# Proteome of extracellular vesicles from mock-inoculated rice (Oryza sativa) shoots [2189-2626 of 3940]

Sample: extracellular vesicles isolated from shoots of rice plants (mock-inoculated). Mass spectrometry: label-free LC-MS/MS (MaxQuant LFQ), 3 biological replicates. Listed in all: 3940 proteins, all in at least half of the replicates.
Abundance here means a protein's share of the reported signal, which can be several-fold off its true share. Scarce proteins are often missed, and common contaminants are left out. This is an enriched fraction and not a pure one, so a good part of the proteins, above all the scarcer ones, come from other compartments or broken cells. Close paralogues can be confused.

gene_name	protein	share (ppm)
Os10g0510700	Os10g0510700 protein	24
Os03g0314500	Os03g0314500 protein	24
Os06g0155300	Os06g0155300 protein	24
LOC_Os11g16410	Os11g0265400 protein	24
SDH2-1	Succinate dehydrogenase [ubiquinone] iron-sulfur subunit 1, mitochondrial	24
MDAR4	Monodehydroascorbate reductase 4, cytosolic	24
Os02g0820400	Os02g0820400 protein	24
Os07g0171100	Os07g0171100 protein	24
Os01g0847700	Os01g0847700 protein	24
Os04g0504800	Polyadenylate-binding protein	24
BGLU28	Beta-glucosidase 28	24
Os01g0183000	Os01g0183000 protein	24
Os08g0158500	Os08g0158500 protein	24
LOC_Os10g10630	Os10g0185500 protein	24
Os01g0940700	Os01g0940700 protein	24
Os03g0598900	Os03g0598900 protein	24
Os01g0564300	peptidylprolyl isomerase	24
Os02g0101500	glycerate dehydrogenase	24
LOC_Os10g11260	Os10g0190000 protein	24
Os02g0816500	Tubulin-specific chaperone A	23
PAD1	Proteasome subunit alpha type-7-B	23
Os02g0780200	Os02g0780200 protein	23
Os04g0305700	Glycosyltransferase	23
Os02g0320300	Chalcone-flavonone isomerase family protein	23
LOC_Os11g17504	Endo-1,31,4-beta-D-glucanase, putative, expressed	23
Os10g0488800	Os10g0488800 protein	23
Os02g0119400	Os02g0119400 protein	23
CYP93G1	Cytochrome P450 93G1	23
TRS120	Trafficking protein particle complex II-specific subunit 120 homolog	23
Os10g0412000	Phospholipid-transporting ATPase	23
Os08g0543400	Os08g0543400 protein	23
CUTA1	Protein CutA 1, chloroplastic	23
Os08g0344300	Mitochondrial pyruvate carrier	23
Os02g0113800	Os02g0113800 protein	23
XOAT11	Probable xylan O-acetyltransferase 11	23
LOC_Os10g26540	Expressed protein	23
Os09g0542200	Os09g0542200 protein	23
Os01g0964133	Os01g0964133 protein	23
P0402A09.1	Os01g0100500 protein	23
RPL5A	Large ribosomal subunit protein uL18z	23
MDAR1	Monodehydroascorbate reductase 1, peroxisomal	23
Os02g0634500	ATP-dependent Clp protease proteolytic subunit	23
Os02g0754300	Large ribosomal subunit protein uL29c	23
Os08g0422000	Os08g0422000 protein	23
LOC_Os12g39420	Os12g0583900 protein	23
LOC_Os11g10750	Carboxypeptidase	23
Os01g0587500	Os01g0587500 protein	23
LOC_Os03g46390	Os03g0666500 protein	23
Os09g0280300	Os09g0280300 protein	23
Os02g0787300	mitogen-activated protein kinase kinase	23
FLS2	LRR receptor-like serine/threonine-protein kinase FLS2	23
LOC_Os03g27120	ICE-like protease p20 domain containing protein, expressed	23
Os01g0281400	Coatomer subunit beta-2	23
Os08g0548500	Os08g0548500 protein	23
Os06g0210100	Os06g0210100 protein	23
GASR2	Gibberellin stimulated transcript related protein 2	23
Os09g0497400	ER membrane protein complex subunit 3	23
rps2	Small ribosomal subunit protein uS2c	23
MAGO2/MAGO1	Protein mago nashi homolog 2	23
STT3A	Dolichyl-diphosphooligosaccharide--protein glycosyltransferase subunit STT3A	22
LOC_Os11g05290	Expressed protein	22
Os08g0141400	NADH:ubiquinone reductase (non-electrogenic)	22
Os06g0728800	Os06g0728800 protein	22
Os01g0166100	Probable staphylococcal-like nuclease CAN1	22
LOC_Os11g10870	Dirigent protein	22
LOC_Os03g12030	3-ketoacyl-CoA synthase	22
Os01g0303800	Os01g0303800 protein	22
Os08g0109200	Os08g0109200 protein	22
Os01g0793500	Os01g0793500 protein	22
Os09g0509300	Os09g0509300 protein	22
mrp8	ABC transporter C family member 13	22
Os08g0282000	Os08g0282000 protein	22
Os06g0664300	Os06g0664300 protein	22
EXPB4	Expansin-B4	22
Os06g0286351	Os06g0286351 protein	22
Os09g0375100	Os09g0375100 protein	22
Os11g0173432	Receptor kinase-like protein Xa21	22
PDIL5-3	Protein disulfide isomerase-like 5-3	22
ALDH1a	Aldehyde dehydrogenase 1	22
Os02g0826500	Os02g0826500 protein	22
LOC_Os03g51240	glucan endo-1,3-beta-D-glucosidase	22
EXLA1	Expansin-like A1	22
Os07g0495900	Os07g0495900 protein	22
Os08g0525000	Os08g0525000 protein	22
LOC_Os11g36050	KE2 family protein, expressed	22
LOC_Os03g58970	Expressed protein	22
Os05g0391200	Os05g0391200 protein	22
Os06g0548000	Aspartate aminotransferase	22
Os07g0450000	Os07g0450000 protein	22
LOC_Os12g38170	Os12g0569500 protein	22
Os03g0356638	Os03g0356638 protein	22
Os12g0112200	Os12g0112200 protein	22
Os06g0607000	glucan endo-1,3-beta-D-glucosidase	22
Os07g0688800	Os07g0688800 protein	22
LOC_Os12g40830	pyridoxal kinase	22
LOC_Os03g40010	Expressed protein	22
LOC_Os03g25050	Protein groES	22
Os02g0280500	Os02g0280500 protein	22
Os03g0252800	Long chain base biosynthesis protein 1a	22
Os04g0175600	Os04g0175600 protein	22
Os08g0556400	S-acyltransferase	22
Os09g0573200	Os09g0573200 protein	22
RPL27	Large ribosomal subunit protein bL27c	22
LOC_Os10g10130	Calcium binding EGF domain containing protein, expressed	22
Os01g0821800	Os01g0821800 protein	22
Os04g0691800	Os04g0691800 protein	22
Os11g0118300	Os11g0118300 protein	21
P0410E01.39-1	Os01g0614700 protein	21
LOC_Os10g38800	Leucine Rich Repeat family protein, expressed	21
LOC_Os03g45720	Glyoxalase family protein, expressed	21
Os05g0557200	Os05g0557200 protein	21
Os11g0226933	Os11g0226933 protein	21
Os03g0122200	Large ribosomal subunit protein uL11c	21
HAK10	Potassium transporter 10	21
Os02g0726000	Os02g0726000 protein	21
Os06g0214900	demethylphylloquinone reductase	21
Os09g0544700	Os09g0544700 protein	21
Os07g0204500	Os07g0204500 protein	21
VTE1	Probable tocopherol cyclase, chloroplastic	21
Os03g0265666	Os03g0265666 protein	21
Os07g0123700	Os07g0123700 protein	21
rpl23-A	Large ribosomal subunit protein uL23cz/uL23cy	21
LOC_Os03g14500	Expressed protein	21
Os04g0531900	Os04g0531900 protein	21
Os06g0273800	Signal peptidase complex catalytic subunit SEC11	21
Os04g0652700	Aspergillus nuclease S1	21
Os01g0948400	Pyrroline-5-carboxylate reductase	21
OSJNBb0044I14.4	non-specific serine/threonine protein kinase	21
Os02g0717500	Os02g0717500 protein	21
Os01g0678600	Small ribosomal subunit protein bS20c	21
Os06g0653100	Os06g0653100 protein	21
Os04g0106000	Os04g0106000 protein	21
Os01g0223600	Os01g0223600 protein	21
LOC_Os03g08810	Expressed protein	21
Os06g0367500	Endoplasmic reticulum transmembrane protein	21
DVR	Divinyl chlorophyllide a 8-vinyl-reductase, chloroplastic	21
Os01g0223200	Os01g0223200 protein	21
Os07g0632700	Os07g0632700 protein	21
ABH1	Nuclear cap-binding protein subunit 1	21
Os05g0402800	Os05g0402800 protein	20
LOC_Os03g40830	Cucumisin-like serine protease, putative, expressed	20
OJA1212_C06.23	Acetyltransferase component of pyruvate dehydrogenase complex	20
Os07g0162400	Os07g0162400 protein	20
LOC_Os03g50130	Glutathione S-transferase 3, mitochondrial	20
Os02g0833300	Os02g0833300 protein	20
CPK28	Calcium-dependent protein kinase 28	20
Os01g0709400	Os01g0709400 protein	20
Smt2-1	24-methylenesterol C-methyltransferase 2	20
RBP-208	RNA-binding protein 208	20
Os07g0570700	Ribosome-recycling factor, chloroplastic	20
LOC_Os03g07570	alanine--glyoxylate transaminase	20
Os09g0411700	Peptidyl-prolyl cis-trans isomerase	20
LAC7	Laccase-7	20
Os09g0461900	Os09g0461900 protein	20
Os04g0620000	Os04g0620000 protein	20
Os06g0210500	Os06g0210500 protein	20
OsIDHc:2	NAD-dependent isocitrate dehydrogenase c2	20
Os06g0112200	Os06g0112200 protein	20
OsICDH	Isocitrate dehydrogenase [NADP]	20
Y14A	RNA-binding protein Y14A	20
LOC_Os11g07680	Dirigent protein	20
134P10.3	Os06g0132100 protein	20
Os05g0490200	Os05g0490200 protein	20
Os09g0556000	Signal peptidase complex subunit 3	20
Os07g0608300	Os07g0608300 protein	20
LOC_Os10g42299	Mitochondrial carnitine/acylcarnitine carrier, putative, expressed	20
LOC_Os12g24020	Os12g0428000 protein	20
MTP3	Metal tolerance protein 3	20
Os02g0122300	Eukaryotic translation initiation factor 3 subunit J	20
Os07g0564700	Os07g0564700 protein	20
Os08g0366100	Os08g0366100 protein	20
Os05g0481600	NADH dehydrogenase [ubiquinone] 1 alpha subcomplex subunit 1	20
Os08g0534900	Os08g0534900 protein	20
4CL3	4-coumarate--CoA ligase 3	20
Os08g0505900	non-specific serine/threonine protein kinase	20
Os01g0235300	Os01g0235300 protein	20
Os03g0211500	Os03g0211500 protein	20
Os04g0682100	Os04g0682100 protein	20
Os03g0417800	Protein SPIRAL1-like 1	20
LOC_Os10g07229	Alcohol dehydrogenase 2, putative, expressed	20
LOC_Os03g62110	Nicotinate phosphoribosyltransferase	20
LOC_Os10g36870	Os10g0512700 protein	20
Os03g0737900	Os03g0737900 protein	20
Os10g0390500	Alanine aminotransferase 2	20
Os01g0210600	Os01g0210600 protein	20
Os08g0187800	Os08g0187800 protein	20
Os01g0667600	Os01g0667600 protein	20
Os02g0505400	Exocyst subunit Exo70 family protein	19
PYRD	Dihydroorotate dehydrogenase (quinone), mitochondrial	19
Os04g0405500	Os04g0405500 protein	19
Os01g0337900	Dihydrolipoyl dehydrogenase	19
SUT1	Sucrose transport protein SUT1	19
Os05g0168800	Os05g0168800 protein	19
Os06g0702500	Os06g0702500 protein	19
Os01g0358300	Os01g0358300 protein	19
LOC_Os10g37110	Os10g0515200 protein	19
Os01g0829800	Malate dehydrogenase	19
LOC_Os03g60780	Armadillo/beta-catenin-like repeat family protein, expressed	19
Os01g0511100	Os01g0511100 protein	19
LOC_Os03g03570	non-specific serine/threonine protein kinase	19
Os08g0486200	Os08g0486200 protein	19
LOC_Os03g60810	non-specific serine/threonine protein kinase	19
Os01g0566900	Os01g0566900 protein	19
LOC_Os03g34040	Small ribosomal subunit protein uS5c	19
Os01g0715800	Os01g0715800 protein	19
Os02g0101700	HECT-type E3 ubiquitin transferase	19
Os02g0833400	Os02g0833400 protein	19
Os01g0585700	Os01g0585700 protein	19
Os04g0613700	UDP-N-acetylglucosamine diphosphorylase	19
EXPB11	Expansin-B11	19
Os02g0135800	Os02g0135800 protein	19
Os08g0564100	Os08g0564100 protein	19
Os06g0325500	Os06g0325500 protein	19
Os06g0112800	Os06g0112800 protein	19
Os04g0206700	Glycosyltransferase	19
LOC_Os11g25860	Os11g0445300 protein	19
Os02g0818000	Os02g0818000 protein	19
LOC_Os10g38780	Glutathione S-transferase	19
VDAC4	Mitochondrial outer membrane protein porin 4	19
Os07g0689300	Lon protease homolog, mitochondrial	19
FLO7	2-oxoadipate dioxygenase/decarboxylase, chloroplastic/amyloplastic	19
Os07g0456700	Os07g0456700 protein	19
LOC_Os03g39000	Inositol-1-monophosphatase	19
MCM7	DNA replication licensing factor MCM7	19
Os09g0472200	Os09g0472200 protein	19
Os02g0664200	Os02g0664200 protein	19
Os03g0224300	Trehalose 6-phosphate phosphatase	19
Os06g0713100	Os06g0713100 protein	18
Os08g0192900	Nucleolin 1	18
Os07g0566200	Probable protein phosphatase 2C 64	18
GRXC8	Glutaredoxin-C8	18
Os02g0647900	Aldehyde dehydrogenase	18
Os02g0265400	Vacuolar protein sorting-associated protein 29	18
Os05g0154800	U1 small nuclear ribonucleoprotein A	18
Os01g0685800	ATP synthase subunit beta	18
Os01g0920100	Os01g0920100 protein	18
Os04g0502800	Os04g0502800 protein	18
Os02g0741800	Os02g0741800 protein	18
Os04g0337000	Os04g0337000 protein	18
LOC_Os03g50850	Os03g0717600 protein	18
MCM4	DNA replication licensing factor MCM4	18
Os01g0778800	Os01g0778800 protein	18
ndhH	NAD(P)H-quinone oxidoreductase subunit H, chloroplastic	18
Os02g0733300	Endoglucanase 6	18
Os08g0560500	Carboxypeptidase	18
Os03g0315800	Small ribosomal subunit protein bS1c	18
Os05g0256000	Eukaryotic translation initiation factor 3 subunit I	18
Os07g0577300	glucan endo-1,3-beta-D-glucosidase	18
Os01g0752200	3-hydroxyisobutyryl-CoA hydrolase	18
LOC_Os03g19400	Expressed protein	18
Os02g0128100	Os02g0128100 protein	18
LOC_Os12g01500	Os12g0105700 protein	18
Os03g0199100	UPF0496 protein 1	18
OsPBG1	Proteasome subunit beta	18
Os01g0357100	Ferredoxin--nitrite reductase, chloroplastic	18
AMT1-1	Ammonium transporter 1 member 1	18
LOC_Os03g24930	non-specific serine/threonine protein kinase	18
Os05g0117600	E3 UFM1-protein ligase 1 homolog	18
Os03g0337600	Uroporphyrinogen decarboxylase 2, chloroplastic	18
Os11g0562100	Terpene cyclase/mutase family member	18
Os06g0129400	SPX domain-containing membrane protein Os06g0129400	18
Os02g0506500	Ubiquitin-like modifier-activating enzyme 5	18
Os01g0934100	Os01g0934100 protein	18
eIF4E	Eukaryotic translation initiation factor 4E-1	18
LOC_Os03g64110	Os03g0858400 protein	18
Os05g0162200	Os05g0162200 protein	18
Os02g0761200	Os02g0761200 protein	18
Os01g0818600	non-specific serine/threonine protein kinase	18
Os09g0244900	Os09g0244900 protein	18
Os04g0614700	Os04g0614700 protein	18
LOC_Os11g39220	Acyl-coenzyme A oxidase	17
Os02g0232500	non-specific serine/threonine protein kinase	17
LOC_Os11g11100	BZIP transcription factor family protein, expressed	17
CBL3/CBL2	Calcineurin B-like protein 3	17
Os05g0460000	Os05g0460000 protein	17
Os03g0184550	Os03g0184550 protein	17
COPZ1	Coatomer subunit zeta-1	17
Os01g0256900	Probable U6 snRNA-associated Sm-like protein LSm4	17
Os02g0209000	Putative coatomer subunit beta'-3	17
Os07g0664400	Os07g0664400 protein	17
LOC_Os11g05870	Harpin-induced protein 1 containing protein, expressed	17
LOC_Os10g37630	Os10g0520600 protein	17
P0044F08.16	Os01g0125800 protein	17
SUS4	Sucrose synthase 4	17
Os03g0581800	Os03g0581800 protein	17
Os04g0639300	Os04g0639300 protein	17
OsHSL1	Os06g0176700 protein	17
Os02g0124599	Os02g0124599 protein	17
Os05g0556700	CCT-beta	17
LOC_Os03g19680	Enoyl-CoA hydratase/isomerase family protein, expressed	17
Os04g0616500	non-specific serine/threonine protein kinase	17
LOC_Os10g39260	Eukaryotic aspartyl protease family protein, expressed	17
Os06g0328400	Os06g0328400 protein	17
Os04g0372700	Os04g0372700 protein	17
Os01g0269100	Os01g0269100 protein	17
Os08g0250700	Os08g0250700 protein	17
prx137	Peroxidase	17
Os04g0614000	2,4-dienoyl-CoA reductase [(3E)-enoyl-CoA-producing]	17
BASS2	Probable sodium/metabolite cotransporter BASS2, chloroplastic	17
LOC_Os03g01920	Expressed protein	17
LOC_Os10g33680	EF hand family protein, expressed	17
Os03g0279950	Os03g0279950 protein	17
LOC_Os03g03430	CBS domain-containing protein, putative, expressed	17
LOC_Os11g32500	Os11g0528500 protein	17
LOC_Os12g37260	Lipoxygenase	17
Os06g0725200	Os06g0725200 protein	17
GDH2	Glutamate dehydrogenase 2, mitochondrial	17
LOC_Os12g36194	Nucleoside diphosphate kinase	17
CARA	Carbamoyl phosphate synthase small chain, chloroplastic	17
SRP14	Signal recognition particle 14 kDa protein	17
Os02g0149800	Probable protein phosphatase 2C 10	17
Os03g0222600	Os03g0222600 protein	17
PPT2	Phosphoenolpyruvate/phosphate translocator 2, chloroplastic	17
Os07g0647400	Os07g0647400 protein	17
Os05g0395000	Os05g0395000 protein	17
Os01g0666800	Protein VACUOLELESS1	17
SPT16	FACT complex subunit SPT16	17
Os01g0847200/Os03g0268400/Os08g0237200	Probable mannose-1-phosphate guanylyltransferase 2	17
Os06g0499900	Acetyltransferase component of pyruvate dehydrogenase complex	17
ALS1	Acetolactate synthase 1, chloroplastic	17
Os10g0205200	Ubiquitin-fold modifier-conjugating enzyme 1	17
Os05g0402900	Os05g0402900 protein	17
LOC_Os11g34360	Lung seven transmembrane receptor family protein, expressed	17
Os02g0802400	Os02g0802400 protein	17
ARG1	Arginase 1, mitochondrial	17
Os02g0102900	60 kDa chaperonin beta subunit	17
Os02g0618250	Nucleolar protein 10	17
Os02g0790500	Os02g0790500 protein	17
LOC_Os10g08930	40S ribosomal protein S20, putative, expressed	17
Os04g0685800	Os04g0685800 protein	17
Os04g0443500	Protein phosphatase methylesterase 1	17
CBP31	Serine carboxypeptidase-like	16
Os06g0112400	Os06g0112400 protein	16
Os02g0722300	Transmembrane 9 superfamily member	16
Os01g0682500	Os01g0682500 protein	16
LOC_Os03g10880	Os03g0206700 protein	16
HAK7	Potassium transporter 7	16
Os11g0169200	Putative auxin transporter-like protein 4	16
LOC_Os10g36690	Methyltransferase	16
Os01g0271400	ATP-dependent Clp protease proteolytic subunit	16
Os05g0561500	3-deoxy-manno-octulosonate cytidylyltransferase	16
Os08g0277900	Os08g0277900 protein	16
Os07g0467200	Os07g0467200 protein	16
CEST	Protein CHLOROPLAST ENHANCING STRESS TOLERANCE, chloroplastic	16
Os06g0567200	L-ascorbate oxidase	16
UGD4	UDP-glucose 6-dehydrogenase 4	16
Os05g0480000	Os05g0480000 protein	16
Os03g0403600	Os03g0403600 protein	16
Os02g0829900	Probable protein BRICK1	16
Os06g0119600	Os06g0119600 protein	16
CESA5/CESA3/CESA6	Probable cellulose synthase A catalytic subunit 5 [UDP-forming]	16
Os03g0854400	Os03g0854400 protein	16
Os08g0127100	Os08g0127100 protein	16
Os07g0495200	ATP synthase subunit delta', mitochondrial	16
PEX11-5	Peroxisomal membrane protein 11-5	16
LOC_Os11g10050	G-protein alpha subunit, putative, expressed	16
Os04g0485100	Serine/threonine protein phosphatase 2A regulatory subunit	16
ROMT-17	Tricin synthase 2	16
Os02g0110400	Os02g0110400 protein	16
Os07g0111600	Purple acid phosphatase	16
nad1	NADH-ubiquinone oxidoreductase chain 1	16
Os02g0564000	glutathione transferase	16
Os09g0469950	Os09g0469950 protein	16
Os07g0163800	ubiquitinyl hydrolase 1	16
Os06g0623300	Os06g0623300 protein	16
Os05g0270200	Os05g0270200 protein	16
Os09g0494200	chitinase	16
LOC_Os10g38060	phospholipase D	16
LOC_Os10g39620	Os10g0542200 protein	16
Os01g0228600	Os01g0228600 protein	16
ADF7	Actin-depolymerizing factor 7	16
4CLL4	4-coumarate--CoA ligase-like 4	16
Os11g0284900	Glutathione peroxidase	16
Os02g0654500	Ubiquitin carboxyl-terminal hydrolase	16
Os02g0255700	Os02g0255700 protein	16
TPC1	Two pore calcium channel protein 1	16
PRP19	Pre-mRNA-processing factor 19	16
Os03g0151600	Os03g0151600 protein	16
KMK0024M20.27	Os06g0158000 protein	16
Os04g0525900	Os04g0525900 protein	16
Os06g0714300	Os06g0714300 protein	16
Os05g0145600	Os05g0145600 protein	16
Os05g0556400	Os05g0556400 protein	16
Os08g0379400	Os08g0379400 protein	16
Os02g0122000	Histone deacetylase complex subunit SAP18	16
LOC_Os03g22790	Beta-amylase	15
Os01g0771400	ubiquitinyl hydrolase 1	15
Os08g0543600	Os08g0543600 protein	15
Os03g0107400	Os03g0107400 protein	15
Os04g0459900	Os04g0459900 protein	15
Os06g0265000	Asparagine synthetase [glutamine-hydrolyzing] 2	15
rps18	Small ribosomal subunit protein bS18c	15
Os07g0166800	E2 ubiquitin-conjugating enzyme	15
LOC_Os03g53230	sulfate adenylyltransferase	15
Os01g0958100	Os01g0958100 protein	15
Os07g0468100	Glutathione S-transferase	15
Os01g0528800	Os01g0528800 protein	15
Os06g0614300	TBCC domain-containing protein 1	15
Os10g0422000	Os10g0422000 protein	15
LOC_Os03g21810	Insulinase containing protein, expressed	15
Os03g0135200	glutathione transferase	15
LOC_Os10g30370	Os10g0439600 protein	15
Os06g0139900	Proteasome subunit beta	15
Os02g0118200	non-specific serine/threonine protein kinase	15
Os04g0261400	Os04g0261400 protein	15
HGO	Homogentisate 1,2-dioxygenase	15
Os03g0128200	1,3-beta-glucan synthase	15
Os01g0532200	Os01g0532200 protein	15
LSM8	U6 snRNA-associated Sm-like protein LSm8	15
Os09g0502100	Os09g0502100 protein	15
Os04g0321700	Os04g0321700 protein	15
Os05g0387200	Os05g0387200 protein	15
Os01g0652100	Os01g0652100 protein	15
Os01g0801600/Os01g0939600/Os05g0495700	Probable glycerol-3-phosphate dehydrogenase [NAD(+)] 2, cytosolic	15
Os02g0820000	Serine/threonine-protein phosphatase	15
Os06g0560400	Os06g0560400 protein	15
Os03g0701000	Os03g0701000 protein	15
OsIDHa	NAD-dependent isocitrate dehydrogenase a	15
Os08g0292600	Os08g0292600 protein	15
Os09g0450300	Os09g0450300 protein	15
Os07g0185800	Os07g0185800 protein	15
LOC_Os03g06330	non-specific serine/threonine protein kinase	15
Os10g0565100	Os10g0565100 protein	15
Os05g0546500	Os05g0546500 protein	15
Os01g0966000	Os01g0966000 protein	15
Os05g0306000	Os05g0306000 protein	15
LOC_Os03g02610	Glycosyl hydrolases family 16 protein, expressed	15
CPX	Oxygen-dependent coproporphyrinogen-III oxidase, chloroplastic	15
MCCA	Methylcrotonoyl-CoA carboxylase subunit alpha, mitochondrial	15
Os01g0749400	alpha,alpha-trehalose-phosphate synthase (UDP-forming)	15
Os01g0100400	Os01g0100400 protein	15
Os02g0259600	Os02g0259600 protein	15
Os01g0144000	Os01g0144000 protein	15
RGP1	Ras-related protein RGP1	15
Os06g0638900	Os06g0638900 protein	15
YSL14	Probable metal-nicotianamine transporter YSL14	15
Os02g0653400	Os02g0653400 protein	15
Os04g0457500	Glutathione hydrolase	14